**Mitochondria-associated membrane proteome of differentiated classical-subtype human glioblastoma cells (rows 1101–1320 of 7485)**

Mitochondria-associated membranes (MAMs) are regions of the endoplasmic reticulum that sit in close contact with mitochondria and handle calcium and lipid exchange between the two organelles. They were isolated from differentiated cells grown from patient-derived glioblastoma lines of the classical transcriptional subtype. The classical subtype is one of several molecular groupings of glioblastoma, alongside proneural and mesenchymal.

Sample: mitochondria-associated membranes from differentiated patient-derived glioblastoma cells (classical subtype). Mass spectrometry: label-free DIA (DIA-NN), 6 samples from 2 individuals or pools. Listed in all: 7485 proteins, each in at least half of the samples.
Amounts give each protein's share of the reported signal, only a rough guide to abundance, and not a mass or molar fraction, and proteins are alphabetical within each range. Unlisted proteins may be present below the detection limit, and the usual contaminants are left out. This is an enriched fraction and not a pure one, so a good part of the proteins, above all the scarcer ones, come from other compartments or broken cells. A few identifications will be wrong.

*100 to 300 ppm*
AAAS (Aladin); ABCB10 (ATP-binding cassette sub-family B member 10, mitochondrial); ACLY (ATP-citrate synthase); ACTR1A (Alpha-centractin); ADAR (Double-stranded RNA-specific adenosine deaminase); ALG2 (Alpha-1,3/1,6-mannosyltransferase ALG2); ATAD3B (ATPase family AAA domain-containing protein 3B); ATP2C1 (Calcium-transporting ATPase type 2C member 1).
B3GAT3 (Galactosylgalactosylxylosylprotein 3-beta-glucuronosyltransferase 3); BLTP2 (Bridge-like lipid transfer protein family member 2); CBX3 (Chromobox protein homolog 3); CD276 (CD276 antigen); CD82 (CD82 antigen); CNN2 (Calponin-2); COMMD3 (COMM domain-containing protein 3); COPA (Coatomer subunit alpha).
COX20 (Cytochrome c oxidase assembly protein COX20, mitochondrial); COX7A2L (Cytochrome c oxidase subunit 7A2-like, mitochondrial); CPD (Carboxypeptidase D); CPNE1 (Copine-1); CREB1 (Cyclic AMP-responsive element-binding protein 1); CTSB (Cathepsin B); CYB5R1 (NADH-cytochrome b5 reductase 1); DDB1 (DNA damage-binding protein 1).
DDX1 (ATP-dependent RNA helicase DDX1); DLG1 (Disks large homolog 1); DNAJC13 (DnaJ homolog subfamily C member 13); EDF1 (Endothelial differentiation-related factor 1); EDIL3 (EGF-like repeat and discoidin I-like domain-containing protein 3); EIF4G1 (Eukaryotic translation initiation factor 4 gamma 1); ENDOD1 (Endonuclease domain-containing 1 protein); EPB41L1 (Band 4.1-like protein 1).
ETHE1 (Persulfide dioxygenase ETHE1, mitochondrial); EXOC4 (Exocyst complex component 4); FAM162A (Protein FAM162A); GATB (Glutamyl-tRNA(Gln) amidotransferase subunit B, mitochondrial); GK (Glycerol kinase); GNL2 (Nucleolar GTP-binding protein 2); GOLIM4 (Golgi integral membrane protein 4); GRK6 (G protein-coupled receptor kinase 6).
IER3IP1 (Immediate early response 3-interacting protein 1); ITGA1 (Integrin alpha-1); ITGB3 (Integrin beta-3); JUP (Junction plakoglobin); LNPK (Endoplasmic reticulum junction formation protein lunapark); LRRC41 (Leucine-rich repeat-containing protein 41); LUZP1 (Leucine zipper protein 1); MESD (LRP chaperone MESD).
NIPSNAP1 (Protein NipSnap homolog 1); NOLC1 (Nucleolar and coiled-body phosphoprotein 1); NOP2 (28S rRNA (cytosine(4447)-C(5))-methyltransferase); NRP2 (Neuropilin-2); NUDT19 (Acyl-coenzyme A diphosphatase NUDT19); NUP107 (Nuclear pore complex protein Nup107); NUP133 (Nuclear pore complex protein Nup133); NUP54 (Nucleoporin p54).
NXF1 (Nuclear RNA export factor 1); PAFAH1B1 (Platelet-activating factor acetylhydrolase IB subunit beta); PALLD (Palladin); PDGFRB (Platelet-derived growth factor receptor beta); PDHX (Pyruvate dehydrogenase protein X component, mitochondrial); PDP1 ([Pyruvate dehydrogenase [acetyl-transferring]]-phosphatase 1, mitochondrial); PNKP (Bifunctional polynucleotide phosphatase/kinase); PPP1CC (Serine/threonine-protein phosphatase PP1-gamma catalytic subunit).
PRDX6 (Peroxiredoxin-6); PRKAG1 (5'-AMP-activated protein kinase subunit gamma-1); PTK7 (Inactive tyrosine-protein kinase 7); PTRH2 (Peptidyl-tRNA hydrolase 2, mitochondrial); RAB32 (Ras-related protein Rab-32); RANBP2 (E3 SUMO-protein ligase RanBP2); RBM3 (RNA-binding protein 3); RDH11 (Retinol dehydrogenase 11).
RPA1 (Replication protein A 70 kDa DNA-binding subunit); RPS24 (Small ribosomal subunit protein eS24); RRP1B (Ribosomal RNA processing protein 1 homolog B); SCRIB (Protein scribble homolog); SEC61G (Protein transport protein Sec61 subunit gamma); SEL1L (Protein sel-1 homolog 1); SF3A3 (Splicing factor 3A subunit 3); SLC39A7 (Zinc transporter SLC39A7).
SLC4A7 (Sodium bicarbonate cotransporter 3); SMARCE1 (SWI/SNF-related matrix-associated actin-dependent regulator of chromatin subfamily E member 1); SMC2 (Structural maintenance of chromosomes protein 2); SMU1 (WD40 repeat-containing protein SMU1); SNRPD1 (Small nuclear ribonucleoprotein Sm D1); TCERG1 (Transcription elongation regulator 1); TCIRG1 (V-type proton ATPase 116 kDa subunit a 3); TCOF1 (Treacle protein).
TKT (Transketolase); TMEM11 (Transmembrane protein 11, mitochondrial); TMEM30A (Cell cycle control protein 50A); TNS3 (Tensin-3); TOP2B (DNA topoisomerase 2-beta); TST (Thiosulfate sulfurtransferase); USP20 (Ubiquitin carboxyl-terminal hydrolase 20); WASF2 (Actin-binding protein WASF2).
YME1L1 (ATP-dependent zinc metalloprotease YME1L1); ZDHHC13 (Palmitoyltransferase ZDHHC13).

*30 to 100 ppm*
ABHD11 (sn-1-specific diacylglycerol lipase ABHD11); ACOT1 (Acyl-coenzyme A thioesterase 1); ACOX3 (Peroxisomal acyl-coenzyme A oxidase 3); ACSF2 (Medium-chain acyl-CoA ligase ACSF2, mitochondrial); ADAM9 (Disintegrin and metalloproteinase domain-containing protein 9); AFAP1 (Actin filament-associated protein 1); AKR1B1 (Aldo-keto reductase family 1 member B1); ANLN (Anillin); ARGLU1 (Arginine and glutamate-rich protein 1); ARHGAP1 (Rho GTPase-activating protein 1); ARMC10 (Armadillo repeat-containing protein 10); ARPC3 (Actin-related protein 2/3 complex subunit 3); ATP6AP1 (V-type proton ATPase subunit S1); ATP6V0D1 (V-type proton ATPase subunit d 1); ATP6V1A (V-type proton ATPase catalytic subunit A); BCKDK (Branched-chain alpha-ketoacid dehydrogenase kinase); CAP1 (Adenylyl cyclase-associated protein 1); CAPN1 (Calpain-1 catalytic subunit); CAPRIN1 (Caprin-1); CLPP (ATP-dependent Clp protease proteolytic subunit, mitochondrial); CNN3 (Calponin-3); CNTNAP1 (Contactin-associated protein 1); COPB1 (Coatomer subunit beta); COX5B (Cytochrome c oxidase subunit 5B, mitochondrial); DACH1 (Dachshund homolog 1); DAP3 (Small ribosomal subunit protein mS29); DAZAP1 (DAZ-associated protein 1); DBNL (Drebrin-like protein).
DDB2 (DNA damage-binding protein 2); DDX50 (ATP-dependent RNA helicase DDX50); DDX6 (Probable ATP-dependent RNA helicase DDX6); DNAJA3 (DnaJ homolog subfamily A member 3, mitochondrial); DNAJB12 (DnaJ homolog subfamily B member 12); EIF2S2 (Eukaryotic translation initiation factor 2 subunit 2); EIF4G2 (Eukaryotic translation initiation factor 4 gamma 2); ETFDH (Electron transfer flavoprotein-ubiquinone oxidoreductase, mitochondrial); FADS3 (Fatty acid desaturase 3); FAM98A (Protein FAM98A); FAP (Prolyl endopeptidase FAP); FKBP2 (Peptidyl-prolyl cis-trans isomerase FKBP2); FNDC3B (Fibronectin type III domain-containing protein 3B); FUNDC2 (FUN14 domain-containing protein 2); GFM1 (Elongation factor G, mitochondrial); GNPAT (Dihydroxyacetone phosphate acyltransferase); GTF3C1 (General transcription factor 3C polypeptide 1); H1-10 (Histone H1.10); HNRNPUL1 (Heterogeneous nuclear ribonucleoprotein U-like protein 1); HSPB1 (Heat shock protein beta-1); IPO5 (Importin-5); KIAA2013 (Uncharacterized protein KIAA2013); KIF5B (Kinesin-1 heavy chain); LAP3 (Cytosol aminopeptidase); LIG3 (DNA ligase 3); LSG1 (Large subunit GTPase 1 homolog); MAP1LC3B2/MAP1LC3B (Microtubule-associated protein 1 light chain 3 beta 2); MAP4K4 (Mitogen-activated protein kinase kinase kinase kinase 4).
MGST3 (Glutathione S-transferase 3, mitochondrial); MICOS13 (MICOS complex subunit MIC13); MPZL1 (Myelin protein zero-like protein 1); MRPL15 (Large ribosomal subunit protein uL15m); MRPS23 (Small ribosomal subunit protein mS23); MTHFD1 (C-1-tetrahydrofolate synthase, cytoplasmic); MTHFD1L (Monofunctional C1-tetrahydrofolate synthase, mitochondrial); NAPA (Alpha-soluble NSF attachment protein); NCAM1 (Neural cell adhesion molecule 1); NCKAP1 (Nck-associated protein 1); NDC1 (Nucleoporin NDC1); NDUFA10 (NADH dehydrogenase [ubiquinone] 1 alpha subcomplex subunit 10, mitochondrial); NDUFAF7 (Protein arginine methyltransferase NDUFAF7, mitochondrial); NDUFV1 (NADH dehydrogenase [ubiquinone] flavoprotein 1, mitochondrial); NHSL3 (NHS-like protein 3); NOP9 (Nucleolar protein 9); NT5DC2 (5'-nucleotidase domain-containing protein 2); NUDT21 (Cleavage and polyadenylation specificity factor subunit 5); NUP160 (Nuclear pore complex protein Nup160); NUP35 (Nucleoporin NUP35); PDIA5 (Protein disulfide-isomerase A5); PDLIM1 (PDZ and LIM domain protein 1); PDS5A (Sister chromatid cohesion protein PDS5 homolog A); PEX3 (Peroxisomal biogenesis factor 3); PFN1 (Profilin-1); PLPP1 (Phospholipid phosphatase 1); PLXNA1 (Plexin-A1); PNPLA6 (Patatin-like phospholipase domain-containing protein 6).
POLE (DNA polymerase epsilon catalytic subunit A); PPA2 (Inorganic pyrophosphatase 2, mitochondrial); PRKAR2A (cAMP-dependent protein kinase type II-alpha regulatory subunit); PSAP (Prosaposin); PTDSS1 (Phosphatidylserine synthase 1); PTGFRN (Prostaglandin F2 receptor negative regulator); RALB (Ras-related protein Ral-B); RANGAP1 (Ran GTPase-activating protein 1); RARS1 (Arginine--tRNA ligase, cytoplasmic); RPL37A (Large ribosomal subunit protein eL43); RPSA (Small ribosomal subunit protein uS2); RSU1 (Ras suppressor protein 1); SDAD1 (Protein SDA1 homolog); SEC24C (Protein transport protein Sec24C); SF3A1 (Splicing factor 3A subunit 1); SLC25A20 (Mitochondrial carnitine/acylcarnitine carrier protein); SLC30A7 (Zinc transporter 7); SLC35A4 (SLC35A4 upstream open reading frame protein); SMCHD1 (Structural maintenance of chromosomes flexible hinge domain-containing protein 1); SMPD4 (Sphingomyelin phosphodiesterase 4); SNU13 (NHP2-like protein 1); SNX6 (Sorting nexin-6); STOM (Stomatin); STX5 (Syntaxin-5); STXBP1 (Syntaxin-binding protein 1); SUMF2 (Inactive C-alpha-formylglycine-generating enzyme 2); SYT11 (Synaptotagmin-11); TENM2 (Teneurin-2).
TIMM23 (Mitochondrial import inner membrane translocase subunit Tim23); TMEM161A (Transmembrane protein 161A); TMOD3 (Tropomodulin-3); TMX4 (Thioredoxin-related transmembrane protein 4); TNKS1BP1 (182 kDa tankyrase-1-binding protein); TPI1 (Triosephosphate isomerase); TUBB2A (Tubulin beta-2A chain); YIPF3 (Protein YIPF3); ZBTB48 (Zinc finger and BTB domain-containing protein 48); ZNF629 (Zinc finger protein 629).